## FANCI Fanconi anemia group I protein, Homo sapiens [Q9NVI1] (entries 1 to 222 of 666)

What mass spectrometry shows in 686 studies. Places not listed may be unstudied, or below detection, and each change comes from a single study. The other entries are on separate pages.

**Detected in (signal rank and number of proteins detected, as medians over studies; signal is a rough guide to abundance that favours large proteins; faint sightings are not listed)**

- cervical squamous cell carcinoma cells — no. 190 of 6300 (1 study)
- K029A cells — no. 230 of 6600 (1 study)
- JJN-3 cells — no. 310 of 8400 (1 study)
- OCI-Ly1 cells — no. 350 of 7900 (1 study)
- NALM-6 cells — no. 390 of 8100 (1 study)
- A549 cells (Homo sapiens with Human adenovirus C serotype 5) — no. 490 of 5600 (1 study)
- colon cancer cells — no. 530 of 6100 (1 study)
- NCI-H1568 cells — no. 610 of 7200 (1 study)
- 293T cells (Homo sapiens with Severe acute respiratory syndrome coronavirus 2) — no. 630 of 7600 (1 study)
- ovarian clear cell carcinoma cells — no. 570 of 6100 (1 study)
- embryoid bodies — no. 660 of 7200 (1 study)
- hematopoietic stem cells — no. 470 of 3500 (1 study)
- GP2d cells — no. 630 of 6200 (1 study)
- AML cells — no. 610 of 5200 (2 studies, 550 to 680)
- A549 cells (Homo sapiens with Simian adenovirus Y25 with Severe acute respiratory syndrome coronavirus 2) — no. 700 of 6400 (1 study)
- Flp-In T-REx 293 cells — no. 810 of 8300 (1 study)
- iPS cells — no. 560 of 3800 (4 studies, 490 to 1800)
- KBM-7 cells — no. 840 of 7500 (1 study)
- MEL202 R625G-DEG cells — no. 880 of 7900 (1 study)
- COR-L24 cells — no. 920 of 8500 (1 study)
- MOLT-4 cells — no. 760 of 5600 (2 studies, 610 to 900)
- D283 Med cells — no. 990 of 9600 (1 study)
- ML-2 cells — no. 790 of 5800 (1 study)
- SK-BR-3 cells — no. 780 of 5600 (1 study)
- VM-Cub-1 cells — no. 510 of 2400 (1 study)
- NCI-H929 cells — no. 970 of 8500 (1 study)
- SU.86.86 cells — no. 940 of 7900 (1 study)
- NT2-D1 cells — no. 740 of 4800 (1 study)
- SEM cells — no. 970 of 8100 (1 study)
- 1321N1 cells — no. 1100 of 11000 (1 study)
- stem cell-derived cerebral organoids — no. 840 of 5600 (1 study)
- GSC456 glioblastoma stem cells — no. 940 of 7000 (1 study)
- cultured breast cell line — no. 960 of 6900 (1 study)
- Huh7 cells (Homo sapiens with Severe acute respiratory syndrome coronavirus 2) — no. 1000 of 7600 (1 study)
- 293T cells — no. 840 of 5400 (2 studies, 630 to 1100)
- SKM-1 cells — no. 890 of 6000 (1 study)
- A549-hACE2 cells (Homo sapiens with Severe acute respiratory syndrome coronavirus 2) — no. 950 of 6700 (1 study)
- KYSE-270 cells — no. 1100 of 8300 (1 study)
- low-grade serous ovarian cancer cells — no. 720 of 3400 (1 study)
- TEX cells — no. 1000 of 6800 (1 study)
- testis — no. 950 of 5700 (1 study)
- A549-hACE2 cells — no. 1000 of 6700 (1 study)
- LM2 cells — no. 1100 of 7400 (1 study)
- MFM223 and MDA-MB-231 cells — no. 1100 of 6900 (1 study)
- SCaBER cells — no. 980 of 5400 (1 study)
- MDA-MB-231-LM2 cells — no. 1000 of 5600 (1 study)
- T-ALL cells — no. 1200 of 7500 (1 study)
- U1 cells (Homo sapiens with Human immunodeficiency virus 1) — no. 1100 of 6400 (1 study)
- CHME3 cells — no. 840 of 3800 (1 study)
- 451Lu cells — no. 860 of 4000 (1 study)
- A549 cells (Homo sapiens with Influenza B virus) — no. 1000 of 5300 (1 study)
- HL-60 cells — no. 1000 of 5400 (5 studies, 200 to 2500)
- BT-20 cells — no. 1300 of 8100 (1 study)
- T24 cells — no. 1200 of 7700 (2 studies, 720 to 1800)
- HEL92.1.7 cells — no. 1100 of 5800 (1 study)
- Huh7 cells (Homo sapiens with MERS coronavirus) — no. 1200 of 6900 (1 study)
- U937 cells — no. 1100 of 5400 (6 studies, 580 to 2300)
- KG-1 cells — no. 1200 of 6000 (1 study)
- HAP1 cells — no. 1300 of 7000 (12 studies, middle half 710 to 1500)
- PL-21 cells — no. 1200 of 5700 (1 study)
- iPSC-derived midbrain progenitor cells — no. 1200 of 6700 (1 study)
- RS4;11 cells — no. 1200 of 5800 (1 study)
- embryonic stem cells — no. 1300 of 7200 (5 studies, 1000 to 3800)
- NB4 cells — no. 1200 of 6000 (1 study)
- T2 cells — no. 1100 of 4700 (1 study)
- TIG-3 cells — no. 1300 of 6700 (1 study)
- Huh7 cells (Homo sapiens with SARS coronavirus) — no. 1300 of 6500 (1 study)
- HaCaT cells (Homo sapiens with Human alphaherpesvirus 1) — no. 1200 of 5800 (1 study)
- PLB-985 cells — no. 1200 of 5900 (1 study)
- A549-ACE2 cells — no. 1200 of 5700 (3 studies, 1200 to 3300)
- LS1034 cells — no. 1400 of 7900 (1 study)
- glioblastoma cells — no. 1200 of 5400 (2 studies, 610 to 1800)
- Merkel cell carcinoma xenograft tumor (Homo sapiens with Mus musculus) — no. 1700 of 11000 (1 study)
- cultured cancer cells — no. 1500 of 8300 (1 study)
- SK-MEL-2 cells — no. 1400 of 6600 (1 study)
- MNT-1 cells — no. 1300 of 5800 (2 studies, 560 to 2000)
- HaCaT cells — no. 1600 of 8400 (3 studies, 890 to 2400)
- giant cell tumor of bone cells — no. 1400 of 7000 (1 study)
- C-28/I2 cells — no. 1100 of 3800 (1 study)
- imBMEP-A cells — no. 1000 of 3500 (1 study)
- Calu-3 cells (Homo sapiens with Severe acute respiratory syndrome coronavirus 2) — no. 1500 of 7400 (4 studies, 980 to 4100)
- KM12L4a cells — no. 1300 of 5600 (1 study)
- SNU-C5 cells (Homo sapiens with Escherichia coli) — no. 1700 of 9100 (1 study)
- BLM cells — no. 1500 of 7700 (1 study)
- skeletal muscle fibers — no. 1000 of 3200 (1 study)
- LM3 cells — no. 1300 of 5300 (1 study)
- OE33 cells — no. 1300 of 5500 (1 study)
- SK-MEL-147 cells — no. 1600 of 8000 (1 study)
- patient-derived glioblastoma cells — no. 1200 of 4100 (1 study)
- T-REx-293 cells — no. 1600 of 7100 (2 studies, 1100 to 2100)
- SK-MEL-28 cells — no. 1600 of 7000 (2 studies, 1400 to 1700)
- Ishikawa cells — no. 1500 of 6800 (1 study)
- diffuse intrinsic pontine glioma cells — no. 960 of 2600 (1 study)
- OCI-AML2 cells — no. 1400 of 5200 (2 studies, 1300 to 1400)
- SD-1 cells — no. 1400 of 5700 (1 study)
- SNU-C5 cells — no. 1700 of 8000 (1 study)
- lymphoma cell lines — no. 1800 of 9100 (1 study)
- LN-229 cells — no. 1000 of 2900 (1 study)
- BT-474 cells — no. 1500 of 6100 (3 studies, 1200 to 2500)
- Expi293F cells — no. 1100 of 3400 (1 study)
- cancer cell lines — no. 1600 of 6900 (2 studies, 1200 to 2100)
- Jurkat cells — no. 1500 of 5900 (18 studies, middle half 970 to 1900)
- UT-7 cells — no. 1500 of 5900 (1 study)
- Flp-In 293 cells — no. 1700 of 7700 (1 study)
- Ewing sarcoma xenograft tumors (Homo sapiens with Mus musculus) — no. 1500 of 5600 (1 study)
- induced pluripotent stem cells — no. 1800 of 7700 (15 studies, middle half 1100 to 2700)
- HLE-B3 cells — no. 1400 of 4600 (1 study)
- SH-SY5Y cells — no. 1700 of 7300 (14 studies, middle half 1400 to 2100)
- HEK293T cells — no. 1500 of 5500 (41 studies, middle half 1100 to 2000)
- OCI-AML5 cells — no. 1600 of 5900 (1 study)
- iPSC-derived cardiac cells — no. 1700 of 6800 (1 study)
- HPAC cells — no. 1600 of 6100 (1 study)
- MM6 cells — no. 1600 of 5900 (1 study)
- RC-K8 cells — no. 1800 of 7800 (1 study)
- colorectal cancer organoids — no. 1700 of 6300 (2 studies, 1400 to 1900)
- Mast97 cells — no. 2000 of 8700 (1 study)
- glioma stem cells — no. 1900 of 8500 (2 studies, 1800 to 2100)
- LS180 cells — no. 2200 of 11000 (1 study)
- HT-1080 cells — no. 2000 of 8500 (2 studies, 1900 to 2100)
- HEK293 cells — no. 1700 of 6000 (46 studies, middle half 1000 to 2000)
- CCRF-CEM cells — no. 1300 of 3600 (1 study)
- SIG-M5 cells — no. 1600 of 5800 (1 study)
- pancreatic stellate cells — no. 1400 of 4200 (1 study)
- Kasumi-1 cells — no. 1500 of 4500 (3 studies, 1300 to 1600)
- LOUCY cells — no. 1300 of 3600 (1 study)
- Panc 10.05 cells — no. 1600 of 5500 (1 study)
- 1BR3-hTERT cells — no. 1900 of 7400 (1 study)
- NCI-H1975 cells — no. 1900 of 7900 (1 study)
- A549-ACE2 cells (Homo sapiens with Severe acute respiratory syndrome coronavirus 2) — no. 1700 of 5700 (3 studies, 1200 to 3300)
- EOL-1 cells — no. 1700 of 5900 (1 study)
- Mono-Mac-6 cells — no. 1700 of 6000 (1 study)
- Huh7 xenograft tumor (Homo sapiens with Mus musculus) — no. 1500 of 4400 (1 study)
- HEK293A cells — no. 1500 of 4400 (1 study)
- KG-1a cells — no. 1700 of 6000 (1 study)
- Ramos cells — no. 1800 of 6600 (3 studies, 1800 to 3100)
- LNCaP AI cells — no. 1800 of 6700 (1 study)
- U2OS cells — no. 1600 of 5200 (18 studies, middle half 1200 to 2000)
- CD8+ CAR-T cells — no. 1800 of 6400 (1 study)
- JeKo-1 cells — no. 1700 of 5500 (1 study)
- osteosarcoma cells — no. 1900 of 7100 (1 study)
- P12-ICHIKAWA cells — no. 1300 of 3300 (1 study)
- OCI-AML3 cells — no. 1800 of 6000 (1 study)
- RKO cells — no. 1800 of 6500 (6 studies, 630 to 2600)
- LNCaP-abl cells — no. 980 of 1900 (1 study)
- KARPAS-45 cells — no. 1300 of 3400 (1 study)
- HPB-ALL cells — no. 1300 of 3200 (1 study)
- H4 neuroglioma cells — no. 1300 of 3500 (1 study)
- bone marrow plasma cells — no. 1800 of 5900 (1 study)
- HEK293 Flp-In cells — no. 2100 of 8400 (1 study)
- SK-N-BE(2) cells — no. 1900 of 6600 (2 studies, 1700 to 2000)
- MAST109 cells — no. 2200 of 8700 (1 study)
- ALL-SIL cells — no. 1300 of 3300 (1 study)
- GAMG cells — no. 1900 of 7000 (2 studies, 1500 to 2400)
- K562 cells — no. 1800 of 6100 (21 studies, middle half 1300 to 2300)
- neural stem cells — no. 2200 of 8400 (2 studies, 1600 to 2700)
- HT-29 cells — no. 2000 of 7500 (5 studies, 1800 to 4600)
- SaOS-2 cells — no. 2000 of 7000 (1 study)
- WM239A cells — no. 2000 of 7200 (1 study)
- A673 cells — no. 1800 of 5900 (2 studies, 720 to 2900)
- UM-UC-3 cells — no. 1500 of 4100 (2 studies, 920 to 2100)
- HMy2.C1R cells — no. 2100 of 7700 (1 study)
- KCNR cells — no. 2200 of 8700 (1 study)
- SK-N-BE(2) cells (Homo sapiens with Human alphaherpesvirus 3) — no. 1800 of 5600 (1 study)
- A549 cells (Homo sapiens with Influenza A virus) — no. 2000 of 7100 (4 studies, 850 to 3700)
- MCF-7 cells — no. 1900 of 6400 (19 studies, middle half 1200 to 2600)
- CD4+ T cells — no. 2100 of 7700 (2 studies)
- BE(2)-C cells — no. 2100 of 7400 (1 study)
- MEG-01 cells — no. 2100 of 7400 (1 study)
- THP-1 cells (Homo sapiens with Semliki Forest virus) — no. 1700 of 4900 (1 study)
- KM12 cells — no. 1800 of 5500 (2 studies, 1600 to 2100)
- LPS141 cells — no. 2000 of 6600 (1 study)
- CD4+ CAR-T cells — no. 1800 of 5100 (1 study)
- A549 cells — no. 2000 of 6700 (22 studies, middle half 1600 to 3000)
- MOLT-16 cells — no. 1400 of 3400 (1 study)
- bladder cancer cell lines — no. 1700 of 4900 (1 study)
- MO3.13 cells — no. 1400 of 3200 (1 study)
- SUM159PT cells — no. 1900 of 6000 (4 studies, 1100 to 3300)
- HCT116 cells — no. 1900 of 5700 (28 studies, middle half 1500 to 2500)
- RPMI-8226 cells — no. 2000 of 6200 (2 studies, 1500 to 2500)
- Burkitt lymphoma tumor — no. 1800 of 4900 (1 study)
- TT cells — no. 2300 of 8100 (1 study)
- SUP-T1 cells — no. 1400 of 3100 (1 study)
- ChiPS4 cells — no. 1600 of 3900 (1 study)
- activated CD4+ T cells — no. 1500 of 3400 (1 study)
- SET-2 cells — no. 2000 of 5900 (1 study)
- HUVEC-CS cells — no. 2000 of 5900 (1 study)
- prostate tumor orthograft (Homo sapiens with Mus musculus) — no. 1400 of 3000 (1 study)
- OECM-1 cells — no. 2200 of 6700 (1 study)
- gastric cancer cell lines — no. 2300 of 7500 (1 study)
- DLD-1 cells — no. 2100 of 6400 (4 studies, 2100 to 2600)
- JHOC-5 cells — no. 2200 of 6900 (2 studies, 1500 to 2900)
- PEER cells — no. 1600 of 3400 (1 study)
- MKL-1 cells (Homo sapiens with Merkel cell polyomavirus) — no. 1700 of 3900 (1 study)
- HSB-2 cells — no. 1600 of 3300 (1 study)
- PNT1A cells — no. 2000 of 5300 (1 study)
- ME-1 cells — no. 2100 of 5800 (1 study)
- Huh7 cells — no. 2300 of 7400 (9 studies, middle half 1900 to 3000)
- MM.1S cells — no. 2100 of 5900 (7 studies, 400 to 3700)
- THP-1 cells — no. 2000 of 5500 (14 studies, middle half 1400 to 2300)
- placenta barrier model — no. 2300 of 7000 (1 study)
- A549 cells (Homo sapiens with Severe acute respiratory syndrome coronavirus 2) — no. 1900 of 4500 (3 studies, 1200 to 2900)
- SiHa cells (Homo sapiens with Human papillomavirus type 16) — no. 1800 of 3900 (1 study)
- 22Rv1 cells — no. 2100 of 5600 (6 studies, 990 to 2800)
- QBI-293 cells — no. 2400 of 7000 (1 study)
- hESC-derived organoids — no. 2400 of 7200 (1 study)
- SCC13 cells — no. 1900 of 4400 (1 study)
- A431 cells — no. 2600 of 8000 (2 studies, 1400 to 3700)
- H9 embryonic stem cells — no. 1900 of 4600 (1 study)
- NBL-S cells — no. 1800 of 3900 (1 study)
- NB1 cells — no. 2600 of 8300 (2 studies, 2400 to 2900)
- RPE1 cells — no. 1800 of 3800 (2 studies, 1600 to 2000)
- Calu-3 cells — no. 2500 of 7400 (2 studies, 1000 to 4000)
- SW1990 cells — no. 2400 of 7000 (1 study)
- SKOV3-IP1 cells — no. 2300 of 6300 (1 study)
- MV4-11 cells — no. 2300 of 6300 (6 studies, 1600 to 4300)
- Caco-2 cells — no. 2400 of 6800 (3 studies, 1300 to 3800)
- MIA PaCa-2 cells — no. 2300 of 6100 (5 studies, 710 to 4100)
- A375 cells — no. 2300 of 6000 (10 studies, middle half 1300 to 2700)
- LX-2 cells — no. 2500 of 7300 (2 studies, 2000 to 3100)
- T cells — no. 2000 of 4400 (5 studies, 1300 to 3300)
- SeAx cells — no. 1800 of 3500 (1 study)
- HCCLM3 cells — no. 2300 of 5800 (1 study)